**Homo sapiens CCDC50 – Coiled-coil domain-containing protein 50 (entries 1 to 207 of 623)**

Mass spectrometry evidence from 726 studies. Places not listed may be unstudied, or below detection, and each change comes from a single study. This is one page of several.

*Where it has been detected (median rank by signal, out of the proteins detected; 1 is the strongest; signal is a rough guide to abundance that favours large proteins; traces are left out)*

  aortic smooth muscle cells  no. 270 of 5300 (1 study)
  MRC-5 cells (Homo sapiens with Simian adenovirus Y25 with Severe acute respiratory syndrome coronavirus 2)  no. 710 of 5900 (1 study)
  chorionic villus  no. 250 of 680 (1 study)
  GSC456 glioblastoma stem cells  no. 960 of 7000 (1 study)
  hematopoietic stem cells  no. 680 of 3500 (1 study)
  luminal progenitor cells  no. 920 of 5800 (1 study)
  coronary artery endothelial cells  no. 950 of 4700 (3 studies, 720 to 1300)
  B cells  no. 1000 of 4900 (2 studies, 180 to 1800)
  cancer cell lines  no. 1200 of 6900 (2 studies, 810 to 1600)
  Hep3B2.1-7 cells  no. 1200 of 6600 (1 study)
  PANC-1 and stellate cell co-culture  no. 720 of 2200 (1 study)
  SK-MEL-147 cells  no. 1400 of 8000 (1 study)
  BLM cells  no. 1400 of 7700 (1 study)
  MD55A3 cells  no. 1400 of 7700 (1 study)
  SEM cells  no. 1500 of 8100 (1 study)
  SK-OV-3 cells  no. 1000 of 3900 (5 studies, 640 to 3300)
  BJ-5ta cells  no. 1300 of 6400 (1 study)
  SK-MEL-28 cells  no. 1400 of 7000 (2 studies, 910 to 1900)
  pancreatic stellate cells  no. 530 of 1000 (1 study)
  HUVEC  no. 1400 of 6300 (6 studies, 770 to 2900)
  MFM223 and MDA-MB-231 cells  no. 1400 of 6900 (1 study)
  LN-229 cells  no. 570 of 1100 (1 study)
  kidney tubular epithelial cells  no. 1700 of 9200 (1 study)
  dermal lymphatic endothelial cells  no. 1200 of 4600 (1 study)
  germinal vesicle oocytes  no. 1400 of 6000 (1 study)
  endothelial colony forming cells  no. 1700 of 8300 (1 study)
  stem cell-derived islets  no. 1300 of 4700 (1 study)
  liver sinusoidal endothelial cells  no. 1500 of 6800 (1 study)
  SNU-423 cells  no. 1500 of 6600 (1 study)
  NCI-H1975 cells  no. 1700 of 7900 (1 study)
  HFFF-TERT fibroblasts (Homo sapiens with human cytomegalovirus)  no. 1600 of 7300 (1 study)
  induced neurons  no. 1600 of 7600 (3 studies, 1400 to 3000)
  substantia nigra  no. 1300 of 5000 (2 studies, 580 to 2100)
  synovial membrane  no. 1600 of 7000 (1 study)
  lymphoma cell lines  no. 1800 of 9100 (1 study)
  kidney tubules  no. 1400 of 5000 (1 study)
  blood outgrowth endothelial cells  no. 1800 of 8300 (1 study)
  liver endothelial cells  no. 1800 of 8400 (1 study)
  myoblasts (Homo sapiens with Zika virus)  no. 1100 of 3300 (1 study)
  melanoma tumor  no. 1000 of 2700 (1 study)
  pericytes (Homo sapiens with Severe acute respiratory syndrome coronavirus 2)  no. 1600 of 6500 (1 study)
  Ewing sarcoma cells  no. 1700 of 7300 (1 study)
  cardiac endothelial cells  no. 1900 of 8400 (1 study)
  HLE-B3 cells  no. 1400 of 4600 (1 study)
  brain endothelial cells  no. 1900 of 8500 (1 study)
  primary hepatocytes  no. 1500 of 5400 (2 studies, 190 to 2800)
  SD-1 cells  no. 1500 of 5700 (1 study)
  liver spheroids  no. 1600 of 5900 (1 study)
  renal proximal tubular epithelial cells (Homo sapiens with BK polyomavirus)  no. 1800 of 7500 (1 study)
  LX-2 cells  no. 1800 of 7300 (2 studies, 1500 to 2000)
  renal proximal tubular epithelial cells  no. 1800 of 7500 (1 study)
  2-cell embryo  no. 1600 of 6100 (1 study)
  HMEC-1 cells  no. 1200 of 3300 (1 study)
  Hs 578T cells  no. 1600 of 5600 (2 studies, 480 to 2600)
  myoblasts  no. 1200 of 3400 (1 study)
  BT-549 cells  no. 1800 of 7000 (3 studies, 1400 to 2700)
  teratoma  no. 1200 of 3400 (1 study)
  PC-3 cells  no. 1700 of 6900 (7 studies, 960 to 2100)
  BEAS-2B cells  no. 1500 of 5100 (2 studies, 1400 to 1600)
  aortic endothelial cells  no. 1700 of 6100 (2 studies, 1400 to 1900)
  HaCaT cells  no. 1800 of 7100 (4 studies, 1400 to 2800)
  brain microvascular endothelial cells  no. 1500 of 4900 (5 studies, 1100 to 2000)
  pericytes (Homo sapiens with Human immunodeficiency virus 1 with Severe acute respiratory syndrome coronavirus 2)  no. 1700 of 6500 (1 study)
  tonsil  no. 1500 of 5000 (1 study)
  endothelial cells  no. 1400 of 4300 (1 study)
  coronary artery smooth muscle cells  no. 1300 of 3600 (2 studies, 1200 to 1400)
  lung endothelial cells  no. 2000 of 8500 (1 study)
  HFFF2 cells  no. 1800 of 6700 (1 study)
  spleen  no. 1200 of 3200 (1 study)
  HMy2.C1R cells  no. 1900 of 7700 (1 study)
  HT-1080 cells  no. 1800 of 6600 (4 studies, 1500 to 3300)
  MRC-5 cells  no. 1500 of 4700 (2 studies, 810 to 2200)
  cholangiocytes  no. 1900 of 7500 (1 study)
  ovarian clear cell carcinoma cells  no. 1700 of 6100 (1 study)
  EA.hy926 cells  no. 2000 of 7900 (2 studies, 1900 to 2100)
  U-87 MG cells  no. 1900 of 7400 (3 studies, 1600 to 4400)
  bronchial epithelial cells (Homo sapiens with Severe acute respiratory syndrome coronavirus 2)  no. 1600 of 5400 (1 study)
  embryoid bodies  no. 1900 of 7200 (1 study)
  hTERT RPE-1 cells  no. 1900 of 7100 (3 studies, 1900 to 2100)
  PC-3 and PC-3M cells  no. 1200 of 2600 (1 study)
  kidney endothelial cells  no. 2100 of 8500 (1 study)
  midbrain organoids  no. 1800 of 6300 (1 study)
  JJN-3 cells  no. 2100 of 8400 (1 study)
  umbilical vein endothelial cells  no. 1700 of 5400 (5 studies, 950 to 3700)
  AC16 cells  no. 1900 of 6500 (2 studies)
  SKOV3-IP1 cells  no. 1900 of 6300 (1 study)
  sperm  no. 1900 of 6800 (2 studies, 460 to 3400)
  bronchial epithelial cells (Homo sapiens with Severe acute respiratory syndrome-related coronavirus)  no. 1700 of 5400 (1 study)
  SK-MEL-2 cells  no. 1900 of 6600 (1 study)
  SU-DIPGXIII cells  no. 1200 of 2600 (1 study)
  medulloblastoma tumor  no. 2200 of 8300 (1 study)
  Huh7 cells  no. 2100 of 7600 (7 studies, 1500 to 2500)
  HUVEC-CS cells  no. 1900 of 5900 (1 study)
  synovial fibroblasts  no. 1500 of 4100 (2 studies, 400 to 2700)
  fibroblasts (Homo sapiens with Murine respirovirus)  no. 2100 of 7300 (1 study)
  trophectoderm stem cells  no. 1300 of 3000 (1 study)
  iPSC-derived neuronal cells  no. 2100 of 7600 (1 study)
  melanoma  no. 2100 of 7300 (3 studies, 1800 to 2700)
  pericytes  no. 2000 of 6500 (1 study)
  HK-2 cells (Homo sapiens with Severe acute respiratory syndrome coronavirus 2)  no. 1600 of 4300 (1 study)
  iPSC-derived neural cells  no. 2200 of 8300 (1 study)
  cancer-associated fibroblasts  no. 2000 of 6700 (2 studies, 940 to 3100)
  A-498 cells  no. 2100 of 7400 (1 study)
  osteosarcoma cells  no. 2100 of 7100 (1 study)
  osteoblasts  no. 2100 of 7100 (1 study)
  HaCaT cells (Homo sapiens with Human alphaherpesvirus 1)  no. 1900 of 5800 (1 study)
  mesangial cells  no. 2100 of 6800 (1 study)
  A1847 cells  no. 1600 of 4400 (1 study)
  giant cell tumor of bone cells  no. 2100 of 7000 (1 study)
  ARPE-19 cells  no. 2000 of 6600 (2 studies, 1600 to 2400)
  bone marrow mesenchymal stem cells  no. 2100 of 7100 (1 study)
  SNU-387 cells  no. 2000 of 6300 (2 studies, 1800 to 2300)
  meibomian gland carcinoma cells  no. 1600 of 3800 (1 study)
  soleus muscle  no. 1700 of 4700 (2 studies, 350 to 3100)
  GAMG cells  no. 2100 of 7000 (2 studies, 1900 to 2400)
  LM2 cells  no. 2200 of 7400 (1 study)
  hESC-derived organoids  no. 2200 of 7200 (1 study)
  A375R cells  no. 1900 of 5600 (1 study)
  451Lu cells  no. 1600 of 4000 (1 study)
  LNCaP AI cells  no. 2100 of 6700 (1 study)
  foreskin fibroblasts  no. 1800 of 4900 (2 studies, 1700 to 1900)
  right atrium  no. 1900 of 5200 (2 studies, 1500 to 2300)
  bronchial epithelial cells  no. 1600 of 3600 (2 studies, 1300 to 1900)
  iPSC-derived astrocytes (Homo sapiens with JC polyomavirus)  no. 2300 of 7600 (1 study)
  Flp-In T-REx 293 cells  no. 2400 of 8300 (1 study)
  meningioma  no. 1200 of 2100 (1 study)
  cortical plate  no. 1300 of 2600 (1 study)
  intestine  no. 1200 of 2200 (1 study)
  RPE1 cells  no. 1800 of 4600 (3 studies, 1600 to 1900)
  internal thoracic artery endothelial cells  no. 1500 of 3000 (1 study)
  MDA-MB-231 cells  no. 1900 of 5000 (28 studies, middle half 1500 to 2400)
  A2780 cells  no. 2100 of 6100 (4 studies, 1300 to 4300)
  cardiac fibroblasts  no. 1500 of 3200 (2 studies, 1500 to 1600)
  lung microvascular endothelial cells  no. 1800 of 4600 (1 study)
  AsPC-1 cells  no. 2000 of 5300 (2 studies, 1600 to 2400)
  medulloblastoma  no. 2400 of 7700 (2 studies, 2100 to 2600)
  Huh7 cells (Homo sapiens with SARS coronavirus)  no. 2200 of 6500 (1 study)
  dental pulp stem cells  no. 1800 of 4400 (1 study)
  KGN cells  no. 1800 of 4100 (3 studies, 1500 to 2300)
  fibroblasts  no. 2300 of 6800 (5 studies, 1000 to 3800)
  mesenchymal stem cells  no. 2200 of 6300 (3 studies, 1000 to 3200)
  pluripotent stem cell-derived neurons  no. 1800 of 4100 (1 study)
  LS180 cells  no. 2900 of 11000 (1 study)
  SNU-C5 cells (Homo sapiens with Escherichia coli)  no. 2700 of 9100 (1 study)
  bone marrow plasma cells  no. 2200 of 5900 (1 study)
  SW620 cells  no. 2300 of 6700 (4 studies, 2000 to 4200)
  Caco-2 cells (Homo sapiens with Severe acute respiratory syndrome coronavirus 2)  no. 2400 of 7400 (1 study)
  SNU-C5 cells  no. 2500 of 8000 (1 study)
  urothelial cells (Homo sapiens with BK polyomavirus)  no. 2500 of 7500 (1 study)
  podocytes  no. 1500 of 2900 (1 study)
  lymphoblastoid cells  no. 1700 of 3600 (2 studies, 1600 to 1800)
  TIG-3 cells  no. 2300 of 6700 (1 study)
  iPSC-derived cardiomyocytes  no. 2300 of 6200 (5 studies, 1800 to 4700)
  RPTEC/TERT1 cells  no. 1700 of 3300 (2 studies, 1600 to 1700)
  KMS-34 cells  no. 2000 of 4700 (1 study)
  double-positive cells  no. 2200 of 5800 (1 study)
  LS174T cells  no. 2200 of 6000 (1 study)
  metastatic pancreatic ductal adenocarcinoma tumor  no. 2400 of 7000 (1 study)
  microglia  no. 2500 of 7200 (1 study)
  skin fibroblasts  no. 1900 of 4300 (8 studies, middle half 1400 to 2200)
  heart left ventricle  no. 2400 of 6800 (2 studies, 1900 to 2900)
  1BR3-hTERT cells  no. 2500 of 7400 (1 study)
  cultured adipocytes  no. 2300 of 6000 (1 study)
  dermal microvascular endothelial cells  no. 2400 of 6700 (2 studies, 1100 to 3700)
  urothelial cells  no. 2500 of 7500 (1 study)
  subcutaneous adipose tissue  no. 2000 of 4800 (2 studies, 1500 to 2500)
  neural stem cells  no. 2700 of 8400 (2 studies, 2100 to 3200)
  DAOY cells  no. 2300 of 5900 (2 studies, 1300 to 3200)
  iPSC-derived myoblasts  no. 2200 of 5700 (1 study)
  neural progenitor cells  no. 2500 of 7300 (3 studies, 2400 to 4300)
  WM239A cells  no. 2500 of 7200 (1 study)
  CHME3 cells  no. 1800 of 3800 (1 study)
  MDA-MB-468 cells  no. 2500 of 7000 (2 studies, 770 to 4200)
  pancreatic cancer cell lines  no. 1800 of 3500 (1 study)
  MCF10A cells  no. 2400 of 6300 (7 studies, 1100 to 3400)
  KG-1a cells  no. 2300 of 6000 (1 study)
  lentoid bodies  no. 2800 of 8700 (1 study)
  U251 cells  no. 2200 of 5400 (3 studies, 2100 to 4200)
  RKO cells  no. 2400 of 6500 (6 studies, 1100 to 3300)
  astrocytes  no. 2100 of 4800 (2 studies, 1700 to 2500)
  Calu-3 cells (Homo sapiens with Severe acute respiratory syndrome coronavirus 2)  no. 2600 of 7400 (3 studies, 2400 to 2600)
  RC-K8 cells  no. 2700 of 7800 (1 study)
  U2OS cells  no. 2500 of 6700 (12 studies, middle half 1800 to 3300)
  kidney tubulointerstitium  no. 2500 of 6800 (1 study)
  iPSC-derived neurons  no. 2500 of 6900 (5 studies, 1300 to 2700)
  dermal fibroblasts  no. 2300 of 5700 (8 studies, middle half 1800 to 2800)
  JHOC-5 cells  no. 2500 of 6900 (2 studies, 2400 to 2700)
  A549-ACE2 cells (Homo sapiens with Severe acute respiratory syndrome coronavirus 2)  no. 2400 of 6000 (2 studies, 2000 to 2800)
  T24 cells  no. 2300 of 5700 (3 studies, 700 to 2500)
  1321N1 cells  no. 3200 of 11000 (1 study)
  LP-1 cells  no. 2800 of 8100 (1 study)
  H1792 cells  no. 1700 of 2900 (1 study)
  Calu-3 cells  no. 2700 of 7400 (2 studies, 2500 to 2800)
  cerebral organoids  no. 2600 of 7200 (4 studies, 1800 to 3100)
  brain organoids (Homo sapiens with Oropouche virus)  no. 2300 of 5200 (1 study)
  H1299 cells  no. 2700 of 7300 (3 studies, 2400 to 3000)
  143B cells  no. 2100 of 4500 (1 study)
  glioma stem cells  no. 2900 of 8500 (2 studies, 1900 to 3900)
  MEL202 R625G-DEG cells  no. 2800 of 7900 (1 study)
  kidney  no. 2500 of 6400 (1 study)
  Panc-1 cells  no. 2500 of 6200 (6 studies, 900 to 3400)
  A549-ACE2 cells  no. 2400 of 6000 (2 studies, 1900 to 3000)
  K562 cells  no. 2600 of 6500 (16 studies, middle half 2000 to 2800)
  ventricular zone  no. 1600 of 2600 (1 study)
  MDA-MB-231-LM2 cells  no. 2400 of 5600 (1 study)
  SCaBER cells  no. 2300 of 5400 (1 study)
  KBM-7 cells  no. 2800 of 7500 (1 study)